Homo sapiens FAHD1, Oxaloacetate tautomerase FAHD1, mitochondrial [Q6P587] (entries 1 to 294 of 883)

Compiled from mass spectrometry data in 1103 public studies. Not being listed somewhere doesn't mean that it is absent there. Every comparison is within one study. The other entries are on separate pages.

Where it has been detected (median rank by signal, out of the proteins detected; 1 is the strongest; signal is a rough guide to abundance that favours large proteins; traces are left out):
jejunal enterocytes  no. 380 of 6200 (1 study)
pancreatic stroma  no. 360 of 5300 (1 study)
occipital artery  no. 390 of 4200 (1 study)
primary hepatocytes  no. 440 of 4900 (3 studies, 380 to 610)
right atrial appendage  no. 420 of 3900 (1 study)
PEO1 cells  no. 530 of 6300 (1 study)
kidney cortex  no. 470 of 4600 (2 studies, 330 to 610)
temporal artery  no. 480 of 4200 (1 study)
blood outgrowth endothelial cells  no. 700 of 8300 (1 study)
lung endothelial cells  no. 720 of 8500 (1 study)
jejunal mucosa  no. 630 of 6400 (1 study)
kidney tubulointerstitium  no. 660 of 6800 (1 study)
thyroid  no. 380 of 2200 (1 study)
liver endothelial cells  no. 750 of 8400 (1 study)
air-liquid interface bronchial epithelial cultures (Homo sapiens with Rhinovirus C)  no. 370 of 1900 (1 study)
EBC-1 cells  no. 600 of 5000 (2 studies, 140 to 1100)
kidney  no. 430 of 2500 (9 studies, middle half 400 to 530)
proximal tubular epithelial cells  no. 690 of 6400 (1 study)
adrenal gland  no. 700 of 6300 (3 studies, 690 to 2000)
kidney endothelial cells  no. 820 of 8500 (1 study)
cultured adipocytes  no. 720 of 6000 (1 study)
exocrine pancreas parenchyma  no. 740 of 5900 (1 study)
heart  no. 510 of 2800 (5 studies, 440 to 1300)
HepAD38 cells  no. 640 of 4400 (1 study)
cardiac endothelial cells  no. 900 of 8400 (1 study)
left ventricle  no. 700 of 5000 (5 studies, 610 to 1200)
OVCAR-3 cells  no. 840 of 7300 (3 studies, 630 to 1500)
right ventricle myocardium  no. 510 of 2600 (1 study)
endothelial colony forming cells  no. 920 of 8300 (1 study)
choroid plexus organoids  no. 820 of 6300 (1 study)
iPSC-derived midbrain dopaminergic neurons  no. 850 of 6800 (2 studies, 750 to 950)
interventricular septum  no. 780 of 5400 (1 study)
parietal cortex  no. 650 of 3700 (1 study)
BLM cells  no. 940 of 7700 (1 study)
epidermis of skin equivalent  no. 650 of 3700 (1 study)
tonsil  no. 650 of 3600 (2 studies, 490 to 800)
epithelial cells  no. 590 of 2900 (1 study)
brain endothelial cells  no. 1000 of 8500 (1 study)
sonicate fluid  no. 580 of 2700 (1 study)
myospheres  no. 570 of 2500 (1 study)
iPSC-derived endothelial cells  no. 950 of 6700 (1 study)
liver  no. 800 of 4700 (21 studies, middle half 510 to 1000)
iPSC-derived cardiomyocytes  no. 910 of 6000 (7 studies, 450 to 3100)
LNCaP cells  no. 910 of 6000 (7 studies, 540 to 1800)
inner foreskin  no. 290 of 580 (1 study)
sweat  no. 360 of 920 (2 studies, 360 to 370)
organotypic epidermis  no. 980 of 6700 (1 study)
jejunal enteroids  no. 990 of 6700 (1 study)
prostate tumor orthograft (Homo sapiens with Mus musculus)  no. 660 of 3000 (1 study)
prostate cancer organoids  no. 1000 of 7100 (1 study)
left ventricle myocardium  no. 640 of 2700 (2 studies, 570 to 720)
N/TERT-1 keratinocytes  no. 1000 of 6900 (1 study)
valve interstitial cells  no. 1100 of 7600 (1 study)
cardiac organoids  no. 890 of 5200 (2 studies, 840 to 950)
telencephalic organoids  no. 960 of 5900 (1 study)
RCC4 cells  no. 1000 of 6300 (1 study)
meninges  no. 630 of 2400 (1 study)
outer foreskin  no. 320 of 600 (1 study)
left atrium  no. 940 of 5300 (1 study)
Flp-In T-REx 293 cells  no. 1200 of 8300 (1 study)
SK-MEL-147 cells  no. 1200 of 8000 (1 study)
hepatocyte spheroids  no. 760 of 3200 (3 studies, 560 to 970)
white matter  no. 970 of 5200 (2 studies, 580 to 1400)
soleus muscle  no. 910 of 4700 (2 studies, 900 to 930)
frontal cortex  no. 810 of 3700 (5 studies, 630 to 1800)
skin organoid epidermis  no. 1100 of 7100 (1 study)
Merkel cell carcinoma xenograft tumor (Homo sapiens with Mus musculus)  no. 1400 of 11000 (1 study)
neurons  no. 1000 of 5800 (1 study)
A549-hACE2 cells  no. 1100 of 6700 (1 study)
cholangiocytes  no. 1200 of 7500 (1 study)
skin tumor  no. 1100 of 6500 (1 study)
LS1034 cells  no. 1300 of 7900 (1 study)
aortic endothelial cells  no. 1100 of 6100 (2 studies, 850 to 1400)
adrenal medulla  no. 700 of 2400 (1 study)
high-grade glioma  no. 960 of 4600 (1 study)
T47D cells  no. 930 of 4300 (8 studies, middle half 700 to 1200)
A549-hACE2 cells (Homo sapiens with Severe acute respiratory syndrome coronavirus 2)  no. 1200 of 6700 (1 study)
C3A cells  no. 840 of 3400 (1 study)
differentiated neural progenitor cells  no. 1100 of 5900 (1 study)
mobilized peripheral blood CD34+ cells  no. 1300 of 8300 (1 study)
liver spheroids  no. 880 of 3700 (2 studies, 760 to 1000)
paraganglioma  no. 860 of 3500 (1 study)
BE(2)-C cells  no. 1300 of 7400 (1 study)
low-grade serous ovarian carcinoma cell lines  no. 1100 of 5500 (1 study)
occipital cortex  no. 910 of 3800 (1 study)
OV231 cells  no. 1200 of 7200 (1 study)
hepatocytes  no. 880 of 3500 (7 studies, 530 to 1800)
lung adenocarcinoma cells  no. 1300 of 7100 (2 studies, 720 to 1800)
right atrium  no. 1100 of 5200 (2 studies, 910 to 1300)
TT cells  no. 1400 of 8100 (1 study)
intestinal organoid monolayers (Homo sapiens with microbial community)  no. 1200 of 6300 (1 study)
HPAC cells  no. 1200 of 6100 (1 study)
double-positive cells  no. 1200 of 5800 (1 study)
glioblastoma primary cells  no. 870 of 3200 (1 study)
coronary artery endothelial cells  no. 970 of 3900 (4 studies, 710 to 1500)
retinal pigment epithelium  no. 1300 of 7100 (1 study)
SF188 cells  no. 820 of 2800 (1 study)
amygdala  no. 650 of 1700 (1 study)
hepatocyte-like cells  no. 900 of 3300 (1 study)
hippocampal graft (Homo sapiens with Mus musculus)  no. 1400 of 7600 (1 study)
meningioma  no. 740 of 2100 (1 study)
heart left ventricle  no. 890 of 3100 (5 studies, 520 to 1200)
pericytes  no. 1300 of 6500 (1 study)
NCI-H660 cells  no. 1600 of 9500 (1 study)
ReN-derived astrocytes  no. 780 of 2300 (1 study)
temporal lobe  no. 990 of 3800 (1 study)
leukemic stem/progenitor cells  no. 1500 of 7800 (1 study)
bile duct  no. 1100 of 4600 (1 study)
pericytes (Homo sapiens with Human immunodeficiency virus 1 with Severe acute respiratory syndrome coronavirus 2)  no. 1300 of 6500 (1 study)
amniotic fluid cells  no. 860 of 2700 (1 study)
astrocytes (Homo sapiens with Human immunodeficiency virus 1 with Severe acute respiratory syndrome coronavirus 2)  no. 1200 of 5600 (1 study)
brain  no. 1200 of 4900 (4 studies, 900 to 2700)
pericytes (Homo sapiens with Severe acute respiratory syndrome coronavirus 2)  no. 1300 of 6500 (1 study)
HepG2 cells  no. 1300 of 6200 (19 studies, middle half 980 to 1800)
Calu-3 cells  no. 1500 of 7400 (2 studies, 1300 to 1600)
LGG275 astrocytoma cells  no. 1200 of 5300 (1 study)
NIH:OVCAR-3 cells  no. 1200 of 4900 (1 study)
pancreatic duct-like organoids  no. 1200 of 5200 (2 studies, 980 to 1500)
luminal progenitor cells  no. 1300 of 5800 (1 study)
HBLAK cells  no. 850 of 2400 (1 study)
cerebral cortex  no. 1300 of 5500 (5 studies, 1100 to 2500)
dermal interstitial fluid  no. 620 of 1300 (1 study)
synovial fibroblasts  no. 1400 of 6000 (1 study)
HSC-6 cells  no. 1000 of 3200 (1 study)
NUGC cells  no. 830 of 2200 (1 study)
kidney organoids  no. 1100 of 3800 (2 studies, 1000 to 1100)
NUGC-4 cells  no. 850 of 2300 (1 study)
thyroid gland  no. 1100 of 4000 (1 study)
astrocytes (Homo sapiens with Severe acute respiratory syndrome coronavirus 2)  no. 1300 of 5600 (1 study)
gastric cancer cell lines  no. 1600 of 7500 (1 study)
colon mucosa  no. 1100 of 3700 (4 studies, 160 to 2700)
neural stem cells  no. 1700 of 8400 (2 studies, 1400 to 1900)
Calu-3 cells (Homo sapiens with Severe acute respiratory syndrome coronavirus 2)  no. 1600 of 7400 (4 studies, 1400 to 2800)
kidney tubular epithelial cells  no. 1700 of 9200 (1 study)
OMM2.5 cells  no. 1100 of 3400 (1 study)
AsPC-1 cells  no. 1200 of 4000 (3 studies, 910 to 2600)
BT-474 cells  no. 1400 of 5800 (4 studies, 1100 to 2200)
SCaBER cells  no. 1400 of 5400 (1 study)
KYSE-270 cells  no. 1700 of 8300 (1 study)
colon goblet cells  no. 1500 of 6800 (1 study)
HepaRG cells  no. 880 of 2200 (3 studies, 740 to 900)
iPSC-derived cardiac cells  no. 1500 of 6800 (1 study)
KM12C cells  no. 1500 of 6800 (1 study)
SK-MEL-239 cells  no. 1300 of 4700 (1 study)
prostate cancer cells  no. 1600 of 7100 (3 studies, 180 to 2200)
Hep3B2.1-7 cells  no. 1500 of 6600 (1 study)
teratoma  no. 1100 of 3400 (1 study)
small intestine epithelium  no. 560 of 890 (1 study)
451Lu cells  no. 1200 of 4000 (1 study)
SCC-25 cells  no. 1100 of 3300 (1 study)
JSQ-3 cells  no. 1100 of 3300 (1 study)
esophagus  no. 1300 of 4600 (4 studies, 170 to 1300)
kidney tubules  no. 1300 of 5000 (1 study)
neural progenitor cells  no. 1600 of 7300 (3 studies, 1300 to 3400)
prefrontal cortex  no. 1400 of 5100 (2 studies, 630 to 2100)
metastatic tumor  no. 880 of 2100 (1 study)
adipocytes  no. 1200 of 3700 (2 studies, 840 to 1500)
iPSC-derived macrophages  no. 1300 of 4500 (4 studies, 1200 to 1500)
KM12SM cells  no. 1600 of 6700 (1 study)
pancreas  no. 1300 of 4500 (5 studies, 490 to 1800)
MDA-MB-436 cells  no. 790 of 1600 (1 study)
thoracic aorta  no. 1600 of 6800 (1 study)
medulla oblongata  no. 1100 of 2900 (1 study)
anus  no. 990 of 2600 (1 study)
lung microvascular endothelial cells  no. 1300 of 4600 (1 study)
cerebellum  no. 1200 of 3700 (5 studies, 600 to 2300)
induced hepatocytes  no. 1500 of 5900 (1 study)
brown adipocytes  no. 1100 of 3100 (1 study)
iPSC-derived retinal pigment epithelium  no. 1700 of 7600 (1 study)
esophageal epithelium  no. 1000 of 2500 (1 study)
liver metastasis  no. 1700 of 7000 (1 study)
RPMI-8226 cells  no. 1400 of 4900 (3 studies, 1100 to 2900)
HUVEC  no. 1600 of 6500 (5 studies, 520 to 1800)
cerebral organoids  no. 1600 of 6100 (7 studies, 910 to 3100)
motor cortex  no. 1100 of 3000 (1 study)
retina  no. 1300 of 4100 (2 studies)
pluripotent stem cells  no. 1500 of 5600 (1 study)
pancreatic β-like cell spheroids  no. 990 of 2400 (1 study)
oral squamous cell carcinoma  no. 1400 of 4600 (1 study)
skin  no. 1300 of 4200 (6 studies, 220 to 2800)
OVCAR-8 cells  no. 1600 of 6000 (3 studies, 1100 to 2600)
craniopharyngioma  no. 1200 of 3600 (1 study)
monocyte-derived macrophages  no. 1400 of 4300 (9 studies, middle half 1200 to 2100)
limbal epithelial stem cells  no. 1300 of 4100 (1 study)
EA.hy926 cells  no. 1800 of 7900 (2 studies, 1200 to 2400)
nasal epithelium ALI culture  no. 1400 of 4300 (1 study)
JHOC-5 cells  no. 1700 of 6900 (2 studies, 1600 to 1800)
SK-BR-3 cells  no. 1600 of 5600 (3 studies, 1100 to 2600)
nasal epithelium ALI culture (Homo sapiens with Severe acute respiratory syndrome coronavirus 2)  no. 1400 of 4300 (1 study)
bone marrow stromal stem cells  no. 1300 of 3700 (1 study)
PSN1 cells  no. 2000 of 8900 (1 study)
SNU-423 cells  no. 1700 of 6600 (1 study)
lymphoma cell lines  no. 2000 of 9100 (1 study)
A431 cells  no. 1600 of 6200 (4 studies, 1200 to 1900)
pelvis bone marrow  no. 1500 of 5500 (1 study)
stratum corneum  no. 1200 of 3500 (1 study)
pancreatic tumor  no. 1900 of 8200 (2 studies, 1800 to 2000)
fibroblastic foci  no. 1100 of 2700 (1 study)
MD55A3 cells  no. 1900 of 7700 (1 study)
skeletal muscle myotubes  no. 1200 of 3400 (2 studies, 1200 to 1300)
NCI-H1975 cells  no. 1600 of 5500 (2 studies, 1400 to 1700)
ovarian tumor  no. 1800 of 7300 (3 studies, 1400 to 2300)
head and neck squamous cell carcinoma tumor  no. 2000 of 9200 (1 study)
HFFF-TERT fibroblasts (Homo sapiens with human cytomegalovirus)  no. 1600 of 5800 (1 study)
H441 cells  no. 1900 of 7600 (3 studies, 1300 to 2200)
bone marrow mesenchymal stromal cells  no. 1500 of 4800 (2 studies)
skeletal muscle  no. 1000 of 2400 (13 studies, middle half 730 to 1300)
dermal microvascular endothelial cells  no. 1700 of 6700 (2 studies, 1400 to 2100)
placenta barrier model  no. 1800 of 7000 (1 study)
BT12 cells  no. 1000 of 2400 (1 study)
cardiac microtissue  no. 1200 of 3300 (1 study)
SK-N-SH cells  no. 1200 of 3300 (1 study)
dorsolateral prefrontal cortex  no. 1200 of 2800 (1 study)
frontal lobe  no. 1200 of 3000 (1 study)
HaCaT cells  no. 1200 of 3200 (8 studies, middle half 780 to 1700)
subcutaneous adipose tissue  no. 1500 of 4800 (2 studies, 1400 to 1600)
lentoid bodies  no. 2000 of 8700 (1 study)
granulosa cells  no. 1400 of 4000 (4 studies, 870 to 1700)
22Rv1 cells  no. 1600 of 5100 (9 studies, middle half 1100 to 2000)
RT-112 cells  no. 1100 of 2600 (1 study)
NCI-H2030 cells  no. 1600 of 5600 (2 studies, 1200 to 2100)
terminal ileum  no. 860 of 1500 (1 study)
U-87 MG cells  no. 1900 of 7400 (3 studies, 1200 to 2800)
colorectal adenoma  no. 1600 of 5200 (2 studies, 1500 to 1700)
pancreatic islets  no. 1500 of 4700 (3 studies, 1400 to 2700)
iPSC-derived astrocytes  no. 1800 of 6800 (4 studies, 480 to 2700)
colon  no. 1500 of 4400 (7 studies, 730 to 3000)
intestinal epithelial cell monolayers  no. 1700 of 5500 (1 study)
MCF-7 cells  no. 1500 of 4700 (27 studies, middle half 1000 to 2000)
CuFi-5 cells  no. 1400 of 3700 (1 study)
H1299 cells  no. 1900 of 7300 (3 studies, 1100 to 3600)
hepatic stellate cells  no. 1800 of 6400 (1 study)
hippocampus  no. 1500 of 4100 (4 studies, 800 to 1700)
colorectal tumor  no. 1400 of 4000 (5 studies, 1200 to 2000)
OECM-1 cells  no. 1900 of 6700 (1 study)
OMM2.3 cells  no. 1300 of 3300 (1 study)
dermal lymphatic endothelial cells  no. 1600 of 4600 (1 study)
Capan-2 cells  no. 1600 of 4900 (1 study)
CHLA-266 cells  no. 1200 of 2700 (1 study)
anterior lens capsule  no. 1700 of 5500 (1 study)
BPH1 cells  no. 920 of 1600 (1 study)
premotor cortex  no. 1400 of 3700 (1 study)
liver sinusoidal endothelial cells  no. 1900 of 6800 (1 study)
myocardium  no. 1200 of 2800 (1 study)
MCF10A cells  no. 1700 of 5600 (9 studies, middle half 1500 to 2000)
urinary bladder  no. 1600 of 4600 (1 study)
Huh7 cells  no. 2000 of 7300 (10 studies, middle half 1800 to 2700)
myotubes  no. 1400 of 3700 (2 studies, 880 to 1900)
breast tumor  no. 1500 of 3900 (6 studies, 600 to 3100)
entorhinal cortex  no. 1600 of 4800 (1 study)
appendix  no. 1000 of 2000 (1 study)
SH-SY5Y cells  no. 2000 of 7100 (13 studies, middle half 1800 to 2300)
H1975 cells  no. 1300 of 3000 (1 study)
fibroblasts (Homo sapiens with human cytomegalovirus)  no. 1900 of 6600 (1 study)
cerebellar cortex  no. 900 of 1500 (1 study)
internal thoracic artery endothelial cells  no. 1300 of 3000 (1 study)
peripheral blood AML blasts  no. 1700 of 5500 (1 study)
bone marrow reticulocytes  no. 980 of 1700 (1 study)
C-28/I2 cells  no. 1500 of 3800 (1 study)
dermal fibroblasts  no. 1700 of 5300 (8 studies, middle half 1400 to 1900)
LX-2 cells  no. 2000 of 7300 (2 studies, 1900 to 2100)
PANC-1 and stellate cell co-culture  no. 1100 of 2000 (1 study)
SK-N-SH cells (Homo sapiens with West Nile virus)  no. 1300 of 3200 (1 study)
mature monocyte-derived dendritic cells  no. 1500 of 3800 (1 study)
iPSC-derived neurons  no. 1900 of 6800 (6 studies, 1000 to 3300)
NCI-H292 cells  no. 1100 of 2000 (1 study)
exocrine pancreas  no. 1800 of 5800 (2 studies, 1300 to 2400)
cortical neurons  no. 1100 of 2200 (1 study)
SK-MEL-28 cells  no. 2000 of 7000 (2 studies, 1400 to 2600)
cancer-associated fibroblasts  no. 2000 of 6700 (2 studies, 1800 to 2200)
HEK293 Flp-In cells  no. 2200 of 8400 (1 study)
BT-20 cells  no. 1900 of 6000 (2 studies, 1300 to 2400)
iPSC-derived dopaminergic neurons  no. 2300 of 8800 (1 study)
SNU-C5 cells (Homo sapiens with Escherichia coli)  no. 2300 of 9100 (1 study)
SK-N-BE(2)-C cells  no. 1700 of 4700 (1 study)
foreskin fibroblasts  no. 1700 of 5100 (2 studies, 1100 to 2400)
sensorimotor cortex  no. 1400 of 3200 (1 study)
iPSC-derived microglia  no. 1700 of 4800 (4 studies, 870 to 2500)
WPMY-1 cells  no. 1300 of 3100 (1 study)
renal proximal tubular epithelial cells (Homo sapiens with BK polyomavirus)  no. 2100 of 7500 (1 study)
HSMM-C3 cells  no. 1600 of 4100 (1 study)
peripheral blood leukemia cells  no. 1800 of 5600 (3 studies, 1700 to 1900)
MelJuSo cells  no. 2000 of 6700 (1 study)
A549 cells (Homo sapiens with Influenza B virus)  no. 1800 of 5300 (1 study)
mature monocyte-derived dendritic cells (Homo sapiens with human herpesvirus 2)  no. 1500 of 3800 (1 study)
LNCaP AI cells  no. 2000 of 6700 (1 study)
THP-1 macrophages  no. 1800 of 5500 (5 studies, 1300 to 2600)
medulloblastoma tumor  no. 2200 of 8300 (1 study)
MKN45 cells  no. 1200 of 2400 (1 study)
pluripotent stem cell-derived neurons  no. 1600 of 4100 (1 study)
stem cell-derived cardiomyocyte aggregates  no. 1500 of 4000 (1 study)
iPSC-derived myoblasts  no. 1900 of 5700 (1 study)
meibomian gland carcinoma cells  no. 1500 of 3800 (1 study)
pancreatic cancer cell lines  no. 1500 of 3500 (1 study)